BT_1681 (Putative carbonic anhydrase) in Bacteroides thetaiotaomicron

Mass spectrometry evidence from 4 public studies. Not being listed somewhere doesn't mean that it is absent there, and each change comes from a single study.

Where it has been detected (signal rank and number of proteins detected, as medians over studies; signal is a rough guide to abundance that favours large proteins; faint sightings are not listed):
cultured cells (Bacteroides thetaiotaomicron with Agathobacter rectalis)  no. 450 of 2000 (1 study)
cultured cells  no. 720 of 1900 (4 studies, 350 to 1100)

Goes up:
egg-white protein vs glucose as sole carbon source, in Bacteroides thetaiotaomicron VPI-5482 cultures in minimal medium: 3× (n=3)
co-culture with Agathobacter rectalis vs mono-culture, in Bacteroides thetaiotaomicron grown anaerobically in mGAM medium: 1.8× (n=4)